Bacteroides thetaiotaomicron OMP_b-brl domain-containing protein (BT_3223) [Q8A2T2]

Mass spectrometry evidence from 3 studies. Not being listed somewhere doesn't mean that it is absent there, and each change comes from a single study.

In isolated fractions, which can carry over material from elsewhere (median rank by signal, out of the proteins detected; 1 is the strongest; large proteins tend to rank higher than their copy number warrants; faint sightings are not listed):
• cultured cells, membranes [rank 80 of 3200 (1 study)]

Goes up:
• total membrane fraction of Bacteroides thetaiotaomicron VPI-5482 cultured anaerobically in rich medium | bamH deletion vs wild type | 1.7× (n=3)
• whole cells of Bacteroides thetaiotaomicron VPI-5482 | rokA (glucokinase) deletion vs wild type | 3.8× (n=5)

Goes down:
• outer membrane vesicles from cultures of Bacteroides thetaiotaomicron VPI-5482 | glucose-6-phosphate dehydrogenase (BT1221) deletion vs wild type | 3.5× (n=5)
• whole cells of Bacteroides thetaiotaomicron VPI-5482 | ppGpp0 in rokA deletion vs rokA deletion alone | 6.8× (n=5)